**Mitochondrial 37S ribosomal protein MRPS16 (orf19.7012) in Candida albicans [A0A1D8PQR2]**

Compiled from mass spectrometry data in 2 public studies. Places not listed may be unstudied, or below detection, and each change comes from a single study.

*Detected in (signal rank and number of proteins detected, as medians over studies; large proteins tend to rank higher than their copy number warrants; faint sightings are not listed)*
  cultured cells | no. 1000 of 3300 (1 study)
  bone marrow-derived macrophages (Mus musculus with Candida albicans) | no. 3700 of 9300 (1 study)

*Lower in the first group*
  Candida albicans SC5314 cells; Lee medium vs YNB minimal medium: 3.1× (n=4)